Cfl2 (Cofilin 2), Rattus norvegicus

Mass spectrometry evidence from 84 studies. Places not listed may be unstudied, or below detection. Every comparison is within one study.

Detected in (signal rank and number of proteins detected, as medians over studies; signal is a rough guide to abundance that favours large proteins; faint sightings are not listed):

- bone marrow mesenchymal stromal cells; #84 of 7300 (1 study)
- skeletal muscle; #180 of 3400 (1 study)
- neocortex; #210 of 3300 (1 study)
- plantaris muscle; #120 of 1100 (1 study)
- cerebral cortex; #300 of 3900 (1 study)
- left atrium; #380 of 5600 (1 study)
- tibialis anterior muscle; #140 of 640 (1 study)
- right atrium; #410 of 5700 (1 study)
- right ventricle; #410 of 5300 (1 study)
- spinal cord; #490 of 6700 (2 studies, 120 to 860)
- left ventricle; #450 of 5400 (1 study)
- trigeminal ganglion; #440 of 4800 (1 study)
- atrial cardiomyocytes; #460 of 4400 (1 study)
- medial prefrontal cortex; #480 of 4500 (1 study)
- heart; #420 of 3200 (10 studies, middle half 350 to 500)
- heart left ventricle; #430 of 3300 (5 studies, 390 to 830)
- cultured neuronal cells; #760 of 6300 (1 study)
- cerebellar white matter; #670 of 4900 (1 study)
- spinal dorsal horn; #400 of 1700 (1 study)
- PC12 cells; #620 of 3700 (2 studies, 440 to 800)
- cardiomyocytes; #670 of 4000 (3 studies, 220 to 700)
- cerebellum molecular layer; #780 of 5100 (1 study)
- Sertoli cells; #730 of 4400 (1 study)
- frontal cortex; #950 of 5800 (2 studies, 430 to 1500)
- visual cortex; #550 of 1900 (1 study)
- spermatids; #830 of 4200 (1 study)
- lung; #1100 of 7600 (2 studies, 990 to 1300)
- primitive heart tube; #1200 of 7100 (1 study)
- ependymal cells; #510 of 1100 (1 study)
- spermatocytes; #990 of 4300 (1 study)
- astrocytes; #930 of 3700 (1 study)
- colon; #660 of 1800 (1 study)
- urine; #680 of 1900 (1 study)
- nucleus accumbens; #1300 of 5900 (2 studies, 1200 to 1400)
- hippocampus; #1200 of 4600 (8 studies, middle half 760 to 1400)
- kidney; #1400 of 6200 (4 studies, 1300 to 2000)
- medial amygdala; #1200 of 4500 (1 study)
- brain; #1000 of 3300 (5 studies, 640 to 1900)
- testis; #1200 of 4400 (2 studies, 940 to 1400)
- neurointermediate lobe of pituitary; #1600 of 7400 (2 studies, 1200 to 2000)
- cortical neurons; #1100 of 3300 (2 studies, 870 to 1300)
- oligodendrocyte precursor cells; #1100 of 3400 (1 study)
- liver; #1200 of 3500 (9 studies, middle half 980 to 1800)
- cardiac fibroblasts; #1100 of 2800 (1 study)
- primary hepatocytes; #1100 of 2200 (1 study)
- cardiomyocyte-neuron co-culture; #1200 of 2500 (1 study)
- heart primordium; #2100 of 7200 (1 study)
- cochlea; #1200 of 2000 (1 study)
- kidney tubules; #2100 of 5900 (1 study)
- R28 cells; #2100 of 4200 (1 study)
- RCS cells; #1900 of 3400 (1 study)
- ovary; #1600 of 2400 (1 study)
- glomerulus; #2700 of 6200 (1 study)
- INS-1 cells; #3100 of 5000 (1 study)
- INS-1E cells; #4600 of 10000 (1 study)

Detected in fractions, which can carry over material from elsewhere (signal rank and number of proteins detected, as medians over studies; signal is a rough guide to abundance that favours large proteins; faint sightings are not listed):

- cultured neuronal cells, culture medium; #600 of 2900 (1 study)
- frontal cortex, synaptosomes; #1700 of 6700 (1 study)
- INS-1E cells, cytoplasm; #1900 of 6800 (1 study)

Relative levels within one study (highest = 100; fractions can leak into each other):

- skeletal muscle 100, testis 13, kidney 10, lung 8
- fractions of INS-1E cells: cytoplasm 100, whole 23, nucleus 19, membranes 3

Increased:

- 15 days vs day of myocardial infarction, untreated, in heart tissue of rats: 1.5× (n=3)
- 3 days of differentiation vs undifferentiated myoblasts, in membrane-enriched fraction of rat L6 myoblast cell line differentiated into myotubes: 2.2× (n=3)
- 7-day myotubes vs undifferentiated myoblasts, in membrane-enriched fraction of rat L6 myoblast cell line differentiated into myotubes: 4× (n=3)
- pork protein diet vs casein diet, in liver of male Sprague-Dawley rats: 1.3× (n=10)

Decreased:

- thapsigargin 200 nM (16 h) vs untreated, in rat INS-1E insulinoma cells: 1.8× (n=2)
- Tbx18 transduction vs GFP transduction, in neonatal rat ventricular myocytes in culture: 1.5× (n=5)

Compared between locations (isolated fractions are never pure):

- synaptic vesicle fraction vs synaptosome fraction, in Rattus norvegicus brain: 9.2× lower (n=3)
- brain vs liver, in Rattus norvegicus: 2.4× higher (n=3)
- cardiac fibroblasts vs cardiomyocytes, in Rattus norvegicus: 2.3× lower (n=3)
- defect callus with scaffold vs contralateral bone, diabetic rats, 21 days, in femoral bone tissue of rats: 1.8× higher (n=4)
- cytoplasm vs total lysate, in Rattus norvegicus INS-1E cells: 3× higher (n=3)
- membrane fraction vs total lysate, in Rattus norvegicus INS-1E cells: 8.2× lower (n=3)
- leg muscle vs kidney, in Rattus norvegicus: 11× higher (n=4)